## Acta1 (Actin, alpha skeletal muscle), Mus musculus

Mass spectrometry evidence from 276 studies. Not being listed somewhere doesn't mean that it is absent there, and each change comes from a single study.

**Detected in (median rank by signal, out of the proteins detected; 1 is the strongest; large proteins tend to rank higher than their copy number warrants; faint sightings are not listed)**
* tibialis anterior muscle | #1 of 1900 (4 studies, 1 to 3)
* diaphragm | #3 of 6100 (1 study)
* skeletal muscle fibers | #2 of 1500 (3 studies, 1 to 2)
* triceps brachii muscle | #3 of 2000 (1 study)
* stomach | #6 of 7100 (1 study)
* muscle | #5 of 3500 (3 studies, 4 to 36)
* muscle-tendon junction | #5 of 3400 (1 study)
* soleus muscle | #5 of 2700 (9 studies, middle half 3 to 51)
* quadriceps muscle | #6 of 3100 (3 studies, 1 to 120)
* gastrocnemius muscle | #7 of 2300 (8 studies, middle half 1 to 30)
* large intestine | #13 of 7300 (1 study)
* skeletal muscle | #21 of 3200 (17 studies, middle half 7 to 60)
* forepaw | #27 of 3500 (1 study)
* extensor digitorum longus muscle | #28 of 3400 (2 studies, 2 to 53)
* back skin | #37 of 3600 (1 study)
* pancreatic cancer organoids | #54 of 5100 (1 study)
* muscle stem cells | #58 of 5900 (2 studies, 20 to 97)
* spinal cord macrophages | #77 of 8400 (1 study)
* skin | #49 of 2600 (4 studies, 4 to 100)
* tendon | #44 of 1900 (2 studies, 8 to 79)
* tenocytes | #79 of 6200 (1 study)
* mast cells | #83 of 6600 (1 study)
* osteoclasts | #69 of 3500 (1 study)
* gonadal adipose tissue | #110 of 6400 (1 study)
* Y1 cells | #80 of 3400 (1 study)
* primary myoblasts | #91 of 4100 (1 study)
* forearm bone | #120 of 6400 (1 study)
* left ventricle | #110 of 4700 (6 studies, 9 to 2500)
* lung | #120 of 4400 (8 studies, middle half 63 to 1200)
* C2C12 myotubes | #110 of 3700 (4 studies, 2 to 900)
* pelvis | #140 of 6100 (1 study)
* subcutaneous white adipose tissue | #150 of 6100 (3 studies, 78 to 1400)
* cultured hippocampal neurons | #130 of 4400 (1 study)
* intestinal crypt (Paneth cell-enriched) | #62 of 1000 (1 study)
* small intestine | #150 of 6000 (2 studies, 100 to 210)
* right ventricle | #140 of 4800 (4 studies, 19 to 3000)
* preMegE bone marrow progenitors | #140 of 4200 (1 study)
* flexor digitorum brevis muscle | #88 of 1700 (1 study)
* rectus femoris muscle | #120 of 2700 (1 study)
* rod photoreceptors | #74 of 1100 (1 study)
* pancreas | #160 of 4800 (4 studies, 72 to 2500)
* GT1-7 cells | #150 of 4200 (1 study)
* dorsal root ganglion | #200 of 6600 (2 studies, 170 to 220)
* Th17 cells | #190 of 6000 (1 study)
* Renca cells | #77 of 920 (1 study)
* IMG microglial cells | #230 of 7700 (2 studies, 110 to 340)
* dorsal root ganglion macrophages | #110 of 1900 (1 study)
* back skin dermis | #120 of 1900 (1 study)
* retina | #190 of 4800 (7 studies, 86 to 1000)
* preCFU-E bone marrow progenitors | #180 of 4400 (1 study)
* Pfa1 embryonic fibroblasts | #120 of 1900 (1 study)
* ear dermis | #130 of 2000 (1 study)
* intestinal villus | #94 of 1000 (1 study)
* intestinal smooth muscle | #93 of 960 (1 study)
* glomerulus | #290 of 7400 (2 studies, 260 to 320)
* brown adipose tissue | #200 of 3500 (6 studies, 47 to 2000)
* anterior presomitic mesoderm | #310 of 7800 (1 study)
* cornea | #120 of 1100 (1 study)
* skeletal muscle endothelial cells | #110 of 810 (1 study)
* cecal submucosal edema | #190 of 2100 (1 study)
* saliva | #220 of 2700 (1 study)
* posterior presomitic mesoderm | #370 of 7800 (1 study)
* calvaria | #290 of 4600 (1 study)
* bronchoalveolar lavage fluid | #150 of 1100 (1 study)
* muscle satellite cells | #250 of 2700 (1 study)
* pulmonary artery smooth muscle cells | #250 of 2200 (1 study)
* somites | #470 of 7800 (1 study)
* prostate | #330 of 3100 (2 studies, 280 to 370)
* C2C12 cells | #510 of 7200 (1 study)
* CD8+ T cells | #490 of 6500 (5 studies, 60 to 1900)
* MC3T3 cells | #140 of 480 (1 study)
* jejunum | #460 of 5400 (3 studies, 240 to 770)
* heart infarct border zone | #360 of 2900 (1 study)
* hippocampal neurons | #610 of 8000 (1 study)
* femur | #550 of 6200 (1 study)
* pancreatic islets | #660 of 8500 (2 studies, 120 to 1200)
* adipose tissue | #700 of 6500 (1 study)
* cardiomyocytes | #530 of 3400 (4 studies, 7 to 740)
* ascites | #350 of 1500 (2 studies, 180 to 530)
* heart | #550 of 3300 (31 studies, middle half 40 to 1100)
* lineage-negative bone marrow cells | #620 of 4000 (1 study)
* neural retina | #710 of 5300 (1 study)
* cytotoxic T cells | #720 of 5200 (2 studies, 250 to 1200)
* liver | #640 of 3900 (32 studies, middle half 290 to 1300)
* hematopoietic stem cells | #730 of 4900 (2 studies, 460 to 1000)
* cortical GFP-negative cells | #720 of 4700 (1 study)
* kidney glomerulus | #990 of 8800 (1 study)
* periodontal ligament | #280 of 500 (1 study)
* cortex | #1100 of 6700 (1 study)
* microglia | #1100 of 6000 (4 studies, 94 to 4100)
* hippocampal graft (Homo sapiens with Mus musculus) | #1300 of 7600 (1 study)
* thoracic aorta | #1400 of 7900 (1 study)
* colon | #1500 of 8800 (3 studies, 350 to 1600)
* embryonic fibroblasts | #1200 of 5700 (8 studies, middle half 570 to 2100)
* type II pneumocytes | #640 of 1600 (1 study)
* spleen | #1700 of 8600 (3 studies, 76 to 4300)
* intestinal crypts | #1200 of 3800 (2 studies, 840 to 1500)
* bone marrow pro/pre-B cells | #1300 of 4200 (1 study)
* testis | #1600 of 6200 (4 studies, 79 to 6500)
* epididymal white adipose tissue | #1600 of 5500 (4 studies, 340 to 2800)
* cerebral cortex | #1900 of 6700 (4 studies, 160 to 2400)
* heart left ventricle | #1800 of 5000 (3 studies, 710 to 3400)
* MEF cells | #2000 of 5100 (1 study)
* thymus | #2600 of 7900 (2 studies, 2000 to 3300)
* tail tendon | #1400 of 2300 (1 study)
* B cells | #2700 of 6000 (1 study)
* bone marrow neutrophils | #2100 of 3400 (1 study)
* kidney tubules | #3000 of 6600 (1 study)
* CLU177 cells | #2800 of 4100 (1 study)
* gonadal white adipocytes | #4200 of 7600 (1 study)
* NIH-3T3 cells | #4300 of 6800 (1 study)

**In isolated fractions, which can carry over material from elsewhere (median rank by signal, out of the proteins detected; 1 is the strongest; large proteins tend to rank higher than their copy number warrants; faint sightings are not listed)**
* C2C12 myotubes, culture medium | #2 of 1200 (1 study)
* skeletal muscle, myofibrillar fraction | #3 of 1100 (1 study)
* skeletal muscle, insoluble fraction | #9 of 1800 (1 study)
* triceps brachii muscle, soluble fraction | #7 of 720 (1 study)
* triceps brachii muscle, myofibrillar fraction | #6 of 460 (1 study)
* skeletal muscle, soluble fraction | #18 of 3100 (1 study)
* tail tendon, soluble fraction | #23 of 2600 (1 study)
* primary myoblasts, cytoplasm | #33 of 3800 (1 study)
* bone marrow neutrophils, neutrophil extracellular traps (Mus musculus with SFTS virus) | #44 of 4200 (1 study)
* small intestinal epithelial cells, membranes | #61 of 6400 (1 study)
* spinal cord, insoluble fraction | #53 of 3800 (1 study)
* bone marrow, membranes | #92 of 8500 (1 study)
* hepatic stellate cells, cytosol | #57 of 3100 (1 study)
* lung, extracellular vesicles | #55 of 2600 (1 study)
* tail tendon, high salt/SDS extract | #37 of 1100 (1 study)
* C2C12 cells, nucleus | #88 of 5800 (1 study)
* dental epithelium, nucleus | #57 of 2000 (1 study)
* retina photoreceptor segments, photoreceptor segments | #81 of 3000 (1 study)
* retina outer nuclear layer, outer nuclear layer | #85 of 3200 (1 study)
* heart left ventricle, soluble fraction | #120 of 5500 (1 study)
* GT1-7 cells, light organelle pellet | #100 of 3500 (1 study)
* striatum synaptosomes, synaptosomes | #120 of 2500 (1 study)
* retina, membranes | #82 of 1100 (1 study)
* mesothelial cells, cytosol | #170 of 4200 (1 study)
* epiblast stem cells, chromatin | #180 of 4000 (1 study)
* feces, extracellular proteins (Mus musculus with microbial community) | #56 of 370 (1 study)
* small intestinal epithelial cells, cytosol | #210 of 4900 (1 study)
* hippocampus, synaptic membranes | #160 of 2900 (1 study)
* blood serum, depleted of abundant proteins | #83 of 680 (2 studies, 75 to 91)
* mesothelial cells, membranes | #250 of 6000 (1 study)
* bone marrow, cytoplasm | #280 of 7300 (1 study)
* cerebral cortex, synaptosomes | #220 of 4800 (1 study)
* striatum, synaptic membranes | #200 of 3000 (1 study)
* blood serum, HDL | #100 of 610 (1 study)
* blood serum, chylomicrons | #74 of 320 (1 study)
* prostate dorsolateral lobe, extracellular matrix | #180 of 1200 (1 study)
* skeletal muscle, integral membranes | #170 of 1100 (1 study)
* brown adipocytes, mitochondria | #310 of 3200 (1 study)
* blood serum, LDL | #110 of 400 (1 study)
* blood serum, VLDL | #170 of 960 (1 study)
* early differentiated embryonic stem cells, chromatin | #370 of 4200 (1 study)
* C2C12 cells, cytoplasm | #660 of 6900 (1 study)
* liver, membranes | #490 of 3500 (1 study)
* heart, decellularized extracellular matrix | #430 of 2600 (1 study)
* kidney, nuclear extract | #770 of 7200 (1 study)
* brain and spinal cord, myelin | #700 of 4400 (1 study)
* lung, integral membranes | #590 of 2200 (1 study)
* cancer-associated fibroblasts, culture medium | #770 of 3400 (1 study)
* cerebellum, synaptic membranes | #810 of 3000 (1 study)
* embryonic stem cells, chromatin | #910 of 3200 (1 study)
* heart, membranes | #1200 of 4900 (1 study)
* liver, nuclear extract | #1900 of 6500 (1 study)
* hippocampus, cytosol | #2100 of 7800 (1 study)

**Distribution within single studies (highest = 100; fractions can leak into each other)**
* left ventricle 100, right ventricle 65
* skeletal muscle 100, kidney 49, heart 48, lung 43, down to cerebellum 34
* cerebellum 100, hippocampus 59, cerebral cortex 29
* skeletal muscle 100, heart 42, stomach 12, large intestine 8, down to liver 1
* sciatic nerve 100, paw skin 54, dorsal spinal cord 34, dorsal root ganglion 14
* fractions of neural stem cells: cytosol 100, whole 50, nucleus 38
* fractions of 4T1 cells: blebbisomes 100, large extracellular vesicles 43, motile vesicles 33, 2800 g pellet 15, down to small extracellular vesicles 11

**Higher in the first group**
* mTOR inhibitor (2 days) vs normal E4.5, in single pre-implantation mouse embryos: 1.9× (n=5)
* malaria-associated ARDS at 7 days post-infection vs uninfected control, in serum of adult male DBA/2 mice: 60× (n=4)
* malaria-associated ARDS at 9 days post-infection vs uninfected control, in serum of adult male DBA/2 mice: 40× (n=4)
* malaria-associated ARDS at 7 days post-infection vs uninfected control, in DTT/ACN-treated serum of adult male DBA/2 mice: 8.9× (n=4)
* malaria-associated ARDS at 9 days post-infection vs uninfected control, in DTT/ACN-treated serum of adult male DBA/2 mice: 5.8× (n=4)
* malaria-associated ARDS at 9 days post-infection vs uninfected control, in TCA/acetone-precipitated serum of adult male DBA/2 mice: 6.4× (n=4)
* methyl beta-cyclodextrin (24 h) vs vehicle, in membrane fraction of bone marrow cells from INR leukemic mice cultured ex vivo: 1.9× (n=3)
* Compound 27 Elovl1 inhibitor (5 days) vs vehicle, in cytoplasmic fraction of bone marrow cells from INR leukemic mice co-cultured with bone marrow endothelial cells: 1.7× (n=3)
* Compound 27 Elovl1 inhibitor (7 days) vs vehicle, in membrane fraction of bone marrow cells from INR leukemic mice co-cultured with bone marrow endothelial cells: 1.9× (n=3)
* DSS colitis day 38 vs healthy, in decellularized extracellular matrix of colon from mice: 2× (n=5)
* CYLD-deficient vs wild-type, day 3 of reprogramming, in mouse embryonic fibroblasts and early iPSC colonies during reprogramming with Yamanaka factors: 5.3× (n=3)
* Barth syndrome model vs wild type, both given solvent, in heart tissue of mice: 3.3× (n=3)
* Rbm20 P635L knock-in vs wild type, in NP-40 soluble fraction of left ventricles of 14-17 week old mice: 1.7× (n=6)
* cardiomyocyte Rhot1/2 knockout vs control, at 4 weeks of age, in left ventricular heart tissue of mice with cardiomyocyte-selective Rhot1/2 deletion or controls: 2.3× (n=6)
* IgE and IL-33 vs untreated, in cultured primary mouse mast cells: 1.6× (n=4)
* IL-4 and IL-33 vs untreated, in cultured primary mouse mast cells: 1.6× (n=4)
* IgE, IL-4 and IL-33 vs untreated, in cultured primary mouse mast cells: 1.7× (n=4)
* postnatal day 5 vs day 2, in oocytes isolated from mouse ovaries: 1.8× (n=6)
* ERK inhibitor (24 h) vs DMSO, in primary myoblasts isolated from mouse gastrocnemius muscle and expanded in culture: 8.1× (n=3)
* IFN-γ and LPS (24 h) vs untreated, in mouse RAW264.7 macrophage cell line: 2.9× (n=3, technical repeats)
* 4 weeks vs 1 week of age, in spleen of C57BL/6J mice: 1.5× (n=10)

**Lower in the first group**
* high-fat diet vs regular chow diet, 6 months, in aorta of Ldlr-deficient mice: 2× (n=4)
* smooth muscle Srf knockout vs Cre-negative control, in whole aorta of Srf-floxed mice treated with tamoxifen: 1.5× (n=6)
* LPS and IL-4 (24 h) vs naive, in CD19+ B cells sorted from lymph nodes of adult C57BL/6 mice: 1.7× (n=3)
* anti-CD40 + IL-4 (40 h) vs naive, in B cells purified from lymph nodes of adult C57BL/6 mice: 1.9× (n=3)
* anti-IgM + anti-CD40 + IL-4 (40 h) vs naive, in B cells purified from lymph nodes of adult C57BL/6 mice: 2.2× (n=3)
* anti-IgM + IL-4 (40 h) vs naive, in B cells purified from lymph nodes of adult C57BL/6 mice: 2.5× (n=3)
* T-cadherin siRNA vs control siRNA, in C2C12 mouse myotubes: 2× (n=4)
* day 3 vs day 0 of reprogramming, wild-type, in mouse embryonic fibroblasts and early iPSC colonies during reprogramming with Yamanaka factors: 9.1× (n=3)
* day 3 vs day 0 of reprogramming, CYLD-deficient, in mouse embryonic fibroblasts and early iPSC colonies during reprogramming with Yamanaka factors: 2.6× (n=3)
* COX10 knockout vs wild type, in gastrocnemius muscle of adult male mice: 2.4× (n=3)
* osmotic stress (sucrose 450 mosm/L, 24 h) vs control medium, both mock transfected, in mouse embryonic fibroblast (MEF) cells: 2.7× (n=5)
* osmotic stress (sucrose 450 mosm/L, 24 h) vs control medium, both Bpgm knockdown, in mouse embryonic fibroblast (MEF) cells: 2× (n=5)

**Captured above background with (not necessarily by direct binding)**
* TurboID pull-down vs general negative control, in TurboID streptavidin pull-downs from mouse embryonic fibroblast cells: 2.1× (n=5)

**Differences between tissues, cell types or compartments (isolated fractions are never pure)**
* MoVes vs small EVs, in extracellular vesicles from mouse 4T1 breast cancer cells: 3× higher (n=3)
* cerebellum vs hippocampus, males, in Mus musculus synaptic membranes: 4× lower (n=4)
* GFP-positive interneurons vs GFP-negative cells, both sham, in Mus musculus: 1.9× lower (n=6)
* dorsal spinal cord vs dorsal root ganglia, in Mus musculus: 2.5× higher (n=6)
* heart vs skeletal muscle, in Mus musculus: 2× lower (n=4)
* kidney vs liver, ZT7, in Mus musculus nuclear extract: 4.9× higher (n=3)
* kidney vs liver, ZT10, in Mus musculus nuclear extract: 2.3× lower (n=3)
* lung vs liver, ZT7, in Mus musculus nuclear extract: 8.7× higher (n=3)
* lung vs liver, ZT10, in Mus musculus nuclear extract: 2.9× higher (n=3)
* nucleus vs cytosol, in mouse neural stem cells: 2.7× lower (n=4)
* right atrium vs right ventricle, in heart tissue of mice: quantified only in right ventricle (n=3)
* type IIx vs type I fibers, in myosin-heavy-chain-immunolabeled, laser-microdissected skeletal muscle fibers from soleus and tibialis anterior of wild-type mice: 1.9× lower (n=13)

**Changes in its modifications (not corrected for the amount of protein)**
* K52 ubiquitylation (GlyGly on lysine) (P68134): MuRF1 overexpression vs empty vector control, in tibialis anterior muscle of adult C57BL/6 mice electroporated with plasmid: 1.6× higher (n=4)